**Pseudomonas aeruginosa dadX (Alanine racemase, catabolic) [Q9HTQ2]**

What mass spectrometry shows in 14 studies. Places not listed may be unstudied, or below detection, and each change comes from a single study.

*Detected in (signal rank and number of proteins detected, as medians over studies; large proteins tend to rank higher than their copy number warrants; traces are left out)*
cultured cells (Pseudomonas aeruginosa with Pseudomonas phage WCHPA-P1) | no. 260 of 3400 (1 study)
pellicle biofilm | no. 240 of 1800 (1 study)
cultured cells | no. 700 of 2800 (11 studies, middle half 470 to 1200)
cultured cells (Pseudomonas aeruginosa with Pseudomonas phage phiKZ) | no. 950 of 3000 (2 studies, 620 to 1300)

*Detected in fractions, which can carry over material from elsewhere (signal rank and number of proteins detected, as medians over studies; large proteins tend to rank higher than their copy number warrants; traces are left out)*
cultured cells, membranes | no. 860 of 3600 (1 study)

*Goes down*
Pseudomonas aeruginosa clinical isolate LESB58 grown in cation-adjusted Mueller-Hinton broth | carbenicillin (4 h) vs untreated 4 h control | 1.6x (n=4)
Pseudomonas aeruginosa UCBPP-PA14 cells in MOPS minimal medium | nutrient-replete growth vs 48 h nitrogen starvation | 3.9x (n=4)